ASPH, Aspartyl/asparaginyl beta-hydroxylase in Homo sapiens (entries 1 to 272 of 1089)

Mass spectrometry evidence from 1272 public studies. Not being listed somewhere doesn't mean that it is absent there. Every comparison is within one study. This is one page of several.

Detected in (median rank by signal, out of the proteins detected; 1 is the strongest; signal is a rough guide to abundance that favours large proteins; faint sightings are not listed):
  pericytes | #47 of 6500 (1 study)
  pericytes (Homo sapiens with Severe acute respiratory syndrome coronavirus 2) | #48 of 6500 (1 study)
  pericytes (Homo sapiens with Human immunodeficiency virus 1 with Severe acute respiratory syndrome coronavirus 2) | #53 of 6500 (1 study)
  HCCLM3 cells | #80 of 5800 (1 study)
  valve interstitial cells | #100 of 7600 (1 study)
  fibroblasts (Homo sapiens with Human betaherpesvirus 5) | #100 of 6900 (1 study)
  SU.86.86 cells | #110 of 7900 (1 study)
  bile duct | #87 of 4600 (1 study)
  H1944 cells | #87 of 2700 (1 study)
  NUGC-4 cells | #86 of 2300 (1 study)
  proximal tubular epithelial cells | #150 of 6400 (1 study)
  HFFF2 cells | #160 of 6700 (1 study)
  MRC-5 cells (Homo sapiens with Simian adenovirus Y25 with Severe acute respiratory syndrome coronavirus 2) | #150 of 5900 (1 study)
  TIG-3 cells | #160 of 6700 (1 study)
  bone marrow-derived mesenchymal stromal cells | #51 of 650 (1 study)
  H441 cells | #180 of 7600 (3 studies, 90 to 290)
  synovial membrane | #180 of 7000 (1 study)
  mesangial cells | #190 of 6800 (1 study)
  astrocytes (Homo sapiens with Human immunodeficiency virus 1 with Severe acute respiratory syndrome coronavirus 2) | #170 of 5600 (1 study)
  adipocytes | #140 of 3700 (2 studies, 120 to 170)
  retinal pigment epithelium | #200 of 7100 (1 study)
  SGBS preadipocytes | #130 of 2600 (1 study)
  A-498 cells | #190 of 5300 (2 studies, 110 to 260)
  astrocytes (Homo sapiens with Severe acute respiratory syndrome coronavirus 2) | #200 of 5600 (1 study)
  A549-hACE2 cells | #220 of 6700 (1 study)
  A549 cells (Homo sapiens with Human adenovirus C serotype 5) | #200 of 5600 (1 study)
  WI-38 cells | #140 of 2500 (1 study)
  cancer-associated fibroblasts | #230 of 6700 (2 studies, 69 to 390)
  A549-hACE2 cells (Homo sapiens with Severe acute respiratory syndrome coronavirus 2) | #230 of 6700 (1 study)
  A549 cells (Homo sapiens with Simian adenovirus Y25 with Severe acute respiratory syndrome coronavirus 2) | #230 of 6400 (1 study)
  cartilage chondrocytes | #180 of 3100 (1 study)
  Hep3B2.1-7 cells | #270 of 6600 (1 study)
  iris | #170 of 2800 (1 study)
  osteoblasts | #280 of 7100 (1 study)
  subcutaneous adipose tissue | #190 of 3100 (4 studies, 140 to 410)
  HLE-B3 cells | #240 of 4600 (1 study)
  Tig120 fibroblasts | #200 of 3500 (1 study)
  HFF-1 cells (Homo sapiens with Human betaherpesvirus 5) | #250 of 5100 (1 study)
  UMRC-2 cells | #170 of 2400 (1 study)
  HCC827 cells | #240 of 4500 (2 studies, 47 to 420)
  trophectoderm stem cells | #190 of 3000 (1 study)
  intrahepatic cholangiocarcinoma cell lines | #180 of 2700 (1 study)
  HFFF-TERT fibroblasts (Homo sapiens with Human betaherpesvirus 5) | #300 of 7000 (2 studies)
  articular chondrocytes | #310 of 7200 (1 study)
  A549 cells (Homo sapiens with Influenza A virus) | #310 of 7100 (4 studies, 240 to 350)
  hepatic stellate cells | #300 of 6400 (1 study)
  A549 cells (Homo sapiens with Severe acute respiratory syndrome coronavirus 2) | #240 of 4100 (4 studies, 92 to 320)
  A549 cells (Homo sapiens with Influenza B virus) | #280 of 5300 (1 study)
  HFF-1 cells (Homo sapiens with Monkeypox virus) | #210 of 3000 (1 study)
  MEL202 R625G-DEG cells | #350 of 7900 (1 study)
  mammary xenograft tumor (Homo sapiens with Mus musculus) | #360 of 8100 (1 study)
  A549 cells | #320 of 6200 (33 studies, middle half 230 to 400)
  MRC-5 cells | #240 of 3500 (3 studies, 170 to 750)
  451Lu cells | #260 of 4000 (1 study)
  myospheres | #210 of 2500 (1 study)
  anterior lens capsule | #310 of 5500 (1 study)
  cultured adipocytes | #330 of 6000 (1 study)
  HSMM-C3 cells | #270 of 4100 (1 study)
  placenta barrier model | #370 of 7000 (1 study)
  CFPAC-1 cells | #200 of 2200 (2 studies, 180 to 230)
  HFE145 cells | #210 of 2400 (1 study)
  HPAF-II cells | #230 of 2700 (3 studies, 89 to 240)
  iPSC-derived cardioids | #300 of 4600 (1 study)
  1BR3-hTERT cells | #390 of 7400 (1 study)
  pancreatic stroma | #330 of 5300 (1 study)
  H4 cells | #320 of 5100 (1 study)
  HFFF-TERT fibroblasts | #380 of 6900 (2 studies, 360 to 400)
  HFF cells infected with parasites (Toxoplasma gondii with Homo sapiens) | #290 of 4000 (1 study)
  HFFF-TERT fibroblasts (Homo sapiens with Vaccinia virus) | #380 of 6900 (2 studies, 360 to 410)
  N/TERT-1 keratinocytes | #380 of 6900 (1 study)
  NCI-H1568 cells | #390 of 7200 (1 study)
  foreskin fibroblasts | #250 of 3000 (3 studies, 160 to 1100)
  CHP-212 cells | #200 of 1900 (1 study)
  cholangiocytes | #420 of 7500 (1 study)
  urothelial tumor cells | #300 of 3700 (1 study)
  enteroids | #380 of 6300 (1 study)
  fibroblasts | #370 of 5700 (6 studies, 130 to 530)
  3D bone model | #280 of 3300 (1 study)
  OV231 cells | #430 of 7200 (1 study)
  BPH1 cells | #200 of 1600 (1 study)
  THP-1 macrophages (Homo sapiens with Vaccinia virus) | #430 of 7200 (1 study)
  U-87 MG cells | #360 of 5200 (4 studies, 190 to 750)
  Huh7 cells (Homo sapiens with MERS coronavirus) | #420 of 6900 (1 study)
  H460 cells | #280 of 3000 (1 study)
  kidney tubular epithelial cells | #490 of 9200 (1 study)
  SK-N-SH cells (Homo sapiens with Severe acute respiratory syndrome coronavirus 2) | #350 of 4600 (1 study)
  dermal fibroblasts | #380 of 5300 (10 studies, middle half 330 to 480)
  patient-derived tumoroids | #420 of 6600 (1 study)
  skin tumor | #420 of 6500 (1 study)
  MKN45 cells | #260 of 2400 (1 study)
  cytotrophoblast progenitor cells | #280 of 2900 (1 study)
  thoracic aorta | #440 of 6800 (1 study)
  SNU-423 cells | #450 of 6600 (1 study)
  DU145 cells | #440 of 6200 (2 studies, 370 to 500)
  bone marrow mesenchymal stem cells | #350 of 4000 (3 studies, 220 to 1200)
  colorectal cancer organoids | #440 of 6200 (3 studies, 210 to 600)
  skin fibroblasts | #350 of 3900 (10 studies, middle half 260 to 440)
  SW1990 cells | #470 of 7000 (1 study)
  HSC-6 cells | #320 of 3200 (1 study)
  urothelial tumoroids | #350 of 3800 (1 study)
  RT-112 cells | #290 of 2600 (1 study)
  hTERT-BJ-5ta fibroblasts | #270 of 2300 (1 study)
  LPS141 cells | #460 of 6600 (1 study)
  Calu-3 cells | #490 of 7400 (2 studies, 320 to 660)
  SUIT-2.028 cells | #240 of 1700 (1 study)
  AGS cells | #420 of 5300 (3 studies, 140 to 3500)
  giant cell tumor of bone cells | #480 of 7000 (1 study)
  brown adipocytes | #320 of 3100 (1 study)
  SF188 cells | #310 of 2800 (1 study)
  dental pulp stem cells | #390 of 4400 (1 study)
  low-grade serous ovarian cancer cells | #340 of 3400 (1 study)
  Panc 10.05 cells | #440 of 5500 (1 study)
  visceral adipose tissue | #280 of 2300 (3 studies, 140 to 310)
  fibroblasts (Homo sapiens with Murine respirovirus) | #530 of 7300 (1 study)
  BT40 cells | #420 of 4600 (1 study)
  HBLAK cells | #310 of 2400 (1 study)
  HPNE cells | #440 of 4900 (1 study)
  low-grade serous ovarian carcinoma cell lines | #460 of 5500 (1 study)
  SNU-C5 cells (Homo sapiens with Escherichia coli) | #600 of 9100 (1 study)
  BJ-5ta cells | #520 of 6400 (1 study)
  LS180 cells | #670 of 11000 (1 study)
  endothelial colony forming cells | #590 of 8300 (1 study)
  CuFi-5 cells | #390 of 3700 (1 study)
  Huh7 cells (Homo sapiens with SARS coronavirus) | #520 of 6500 (1 study)
  HT-1080 cells | #460 of 5000 (5 studies, 180 to 940)
  synovial fibroblasts | #420 of 4100 (2 studies, 410 to 430)
  mesenchymal stem cells | #460 of 4800 (4 studies, 230 to 1000)
  liver sinusoidal endothelial cells | #550 of 6800 (1 study)
  HepAD38 cells | #440 of 4400 (1 study)
  ARPE-19 cells | #540 of 6600 (2 studies, 140 to 950)
  SNU-C5 cells | #600 of 8000 (1 study)
  stem cell-derived cardiomyocyte aggregates | #420 of 4000 (1 study)
  adrenal gland | #530 of 6300 (3 studies, 490 to 900)
  bronchial epithelial cells | #410 of 3700 (3 studies, 94 to 1000)
  HFFF2 cells (Homo sapiens with Human betaherpesvirus 5) | #560 of 6800 (1 study)
  BT-20 cells | #530 of 6000 (2 studies, 350 to 700)
  HFF-1 cells | #470 of 4700 (4 studies, 220 to 740)
  ovarian carcinoma | #460 of 4400 (1 study)
  Huh7 cells | #580 of 7000 (12 studies, middle half 480 to 1100)
  Huh7 cells (Homo sapiens with Dengue virus) | #300 of 1800 (1 study)
  Huh7 cells (Homo sapiens with Poliovirus) | #300 of 1800 (1 study)
  cervical squamous cell carcinoma cells | #560 of 6300 (1 study)
  NCI-H2030 cells | #530 of 5600 (2 studies, 360 to 710)
  KM12SM cells | #580 of 6700 (1 study)
  tumor pericytes | #540 of 5600 (1 study)
  OE19 cells | #410 of 3200 (1 study)
  Calu-3 cells (Homo sapiens with Severe acute respiratory syndrome coronavirus 2) | #640 of 7400 (4 studies, 450 to 820)
  BT-549 cells | #570 of 5900 (4 studies, 560 to 1700)
  dermal lymphatic endothelial cells | #510 of 4600 (1 study)
  VL-17A cells | #590 of 6100 (1 study)
  midbrain organoids | #600 of 6300 (1 study)
  pancreatic tumor epithelium | #430 of 3200 (1 study)
  skeletal muscle myotubes | #450 of 3400 (2 studies, 440 to 460)
  HCC38 cells | #240 of 960 (1 study)
  metastatic pancreatic ductal adenocarcinoma tumor | #650 of 7000 (1 study)
  A549-ACE2 cells | #590 of 5700 (3 studies, 320 to 1800)
  PSN1 cells | #740 of 8900 (1 study)
  A549-ACE2 cells (Homo sapiens with Severe acute respiratory syndrome-related coronavirus) | #590 of 5700 (1 study)
  U251 cells | #580 of 5400 (3 studies, 490 to 1000)
  KM12C cells | #650 of 6800 (1 study)
  Huh7 cells (Homo sapiens with Severe acute respiratory syndrome coronavirus 2) | #610 of 5900 (2 studies, 520 to 710)
  A549-ACE2 cells (Homo sapiens with Severe acute respiratory syndrome coronavirus 2) | #610 of 5700 (3 studies, 360 to 1700)
  retina | #520 of 4100 (2 studies, 460 to 580)
  HK-2 cells (Homo sapiens with Severe acute respiratory syndrome coronavirus 2) | #540 of 4300 (1 study)
  SW1710 cells | #410 of 2500 (1 study)
  gastric cancer cell lines | #710 of 7500 (1 study)
  induced hepatocytes | #630 of 5900 (1 study)
  Patu-T cells | #430 of 2800 (1 study)
  breast | #420 of 2600 (5 studies, 320 to 470)
  ovarian clear cell carcinoma cells | #660 of 6100 (1 study)
  ERα-CALUX cells | #580 of 4700 (1 study)
  RMG-1 cells | #430 of 2500 (1 study)
  temporal artery | #550 of 4200 (1 study)
  WM239A cells | #730 of 7200 (1 study)
  OKF6/TERT1 cells | #560 of 4100 (1 study)
  hTERT RPE-1 cells | #730 of 7100 (3 studies, 310 to 910)
  DKFZ-BT66 cells | #660 of 5700 (1 study)
  HFFF-TERT fibroblasts (Homo sapiens with human cytomegalovirus) | #670 of 5800 (1 study)
  iPSC-derived neuronal cells | #770 of 7600 (1 study)
  AC16 cells (Homo sapiens with Severe acute respiratory syndrome coronavirus 2) | #580 of 4400 (1 study)
  sonicate fluid | #460 of 2700 (1 study)
  SUM159PT cells | #660 of 5600 (6 studies, 300 to 1900)
  Hs 578T cells | #670 of 5600 (2 studies, 75 to 1300)
  internal thoracic artery endothelial cells | #490 of 3000 (1 study)
  cardiac microtissue | #510 of 3300 (1 study)
  QH cells | #540 of 3500 (1 study)
  bladder cancer cell lines | #630 of 4900 (1 study)
  uterosacral ligament | #270 of 870 (1 study)
  MDA-MB-415 cells | #580 of 4000 (1 study)
  KM12L4a cells | #680 of 5600 (1 study)
  iPSC-derived retinal pigment epithelium | #790 of 7600 (1 study)
  EBC-1 cells | #650 of 5000 (2 studies, 220 to 1100)
  right atrial appendage | #580 of 3900 (1 study)
  PC-3 cells | #710 of 5800 (10 studies, middle half 360 to 920)
  iPSC-derived astrocytes | #760 of 6800 (4 studies, 320 to 2300)
  craniopharyngioma | #560 of 3600 (1 study)
  EA.hy926 cells | #830 of 7900 (2 studies, 540 to 1100)
  SCC13 cells | #630 of 4400 (1 study)
  OE33 cells | #640 of 4600 (2 studies, 410 to 870)
  RPE1 cells | #530 of 3000 (5 studies, 260 to 800)
  breast tumor | #580 of 3700 (8 studies, middle half 450 to 910)
  HCT116 cells | #690 of 5300 (33 studies, middle half 530 to 880)
  OVCAR-8 cells | #740 of 6000 (3 studies, 480 to 1300)
  olfactory neuroepithelial cells | #520 of 2900 (1 study)
  intestinal epithelial cell monolayers | #710 of 5500 (1 study)
  pancreatic cancer cell lines | #570 of 3500 (1 study)
  SK-OV-3 cells | #640 of 4400 (4 studies, 340 to 1400)
  endometrial stromal cells | #350 of 1300 (1 study)
  meibomian gland carcinoma cells | #600 of 3800 (1 study)
  blood outgrowth endothelial cells | #890 of 8300 (1 study)
  AC16 cells | #790 of 6500 (2 studies, 650 to 930)
  pancreatic tumor | #700 of 5100 (4 studies, 600 to 1300)
  Huh1 cells | #760 of 5900 (2 studies, 400 to 1100)
  breast cell lines | #480 of 2300 (1 study)
  liver metastasis | #840 of 7000 (1 study)
  iPSC-derived cardiac cells | #840 of 6800 (1 study)
  T24 cells | #770 of 5700 (3 studies, 600 to 1000)
  PEO1 cells | #820 of 6300 (1 study)
  hCMEC/D3 cells | #770 of 5500 (2 studies, 570 to 970)
  mitral valve | #570 of 3000 (1 study)
  PC-3 and PC-3M cells | #540 of 2600 (1 study)
  urinary bladder | #590 of 3100 (2 studies, 550 to 620)
  fibroblasts (Homo sapiens with human cytomegalovirus) | #870 of 6600 (1 study)
  OECM-1 cells | #870 of 6700 (1 study)
  LM3 cells | #780 of 5300 (1 study)
  bone marrow stromal stem cells | #650 of 3700 (1 study)
  Huh7 cells (Homo sapiens with Zika virus) | #460 of 1800 (1 study)
  VM-Cub-1 cells | #530 of 2400 (1 study)
  jejunal enteroids | #890 of 6700 (1 study)
  cancer cell lines | #910 of 6900 (2 studies, 350 to 1500)
  lentoid bodies | #1000 of 8700 (1 study)
  MD55A3 cells | #960 of 7700 (1 study)
  BEAS-2B cells | #790 of 5100 (2 studies, 650 to 920)
  1321N1 cells | #1100 of 11000 (1 study)
  colon cancer cells | #860 of 6100 (1 study)
  GSC456 glioblastoma stem cells | #930 of 7000 (1 study)
  cardiac fibroblasts | #630 of 3200 (2 studies, 300 to 960)
  coronary artery smooth muscle cells | #670 of 3600 (2 studies, 610 to 740)
  colon submucosa/wall | #620 of 3000 (1 study)
  SW1463 cells | #1000 of 8600 (1 study)
  ABC-1 cells | #650 of 3300 (1 study)
  carotid atherosclerotic plaque | #620 of 3000 (2 studies, 400 to 850)
  prostate cancer cells | #1000 of 8400 (2 studies, 380 to 1700)
  RCC4 cells | #900 of 6300 (1 study)
  differentiated neural progenitor cells | #880 of 5900 (1 study)
  liver endothelial cells | #1000 of 8400 (1 study)
  K029A cells | #930 of 6600 (1 study)
  bone marrow stromal cells | #610 of 2800 (2 studies, 480 to 740)
  tumor | #910 of 6200 (1 study)
  HepG2 cells | #880 of 5800 (21 studies, middle half 580 to 1200)
  pancreatic ductal adenocarcinoma xenograft (Homo sapiens with Mus musculus) | #610 of 2800 (1 study)
  liver spheroids | #700 of 3700 (2 studies, 460 to 950)
  intestinal organoid monolayers (Homo sapiens with microbial community) | #920 of 6300 (1 study)
  KG-1 cells | #900 of 6000 (1 study)
  stem cell-derived cerebral organoids | #870 of 5600 (1 study)
  peritoneum | #210 of 320 (1 study)
  PNT1A cells | #850 of 5300 (1 study)
  pancreatic cancer cells | #930 of 6300 (3 studies, 640 to 1700)
  OV81.2 cells | #1000 of 7200 (1 study)
  pleura | #880 of 5500 (1 study)
  Ishikawa cells | #870 of 5400 (2 studies, 860 to 880)
  nasal mucosa | #750 of 4000 (1 study)
  H226 cells | #670 of 3100 (1 study)
  aortic endothelial cells | #940 of 6100 (2 studies, 660 to 1200)
  mammary gland | #370 of 950 (1 study)
  adipose-derived stem cells | #670 of 3100 (1 study)
  glioblastoma stem cells | #650 of 2900 (2 studies, 420 to 880)
  urothelial cells | #1000 of 7500 (1 study)
  cultured breast cell line | #1000 of 6900 (1 study)
  renal proximal tubular epithelial cells (Homo sapiens with BK polyomavirus) | #1100 of 7500 (1 study)
  lung tumor | #840 of 4700 (5 studies, 420 to 1400)
  macrophages | #740 of 3600 (2 studies, 630 to 840)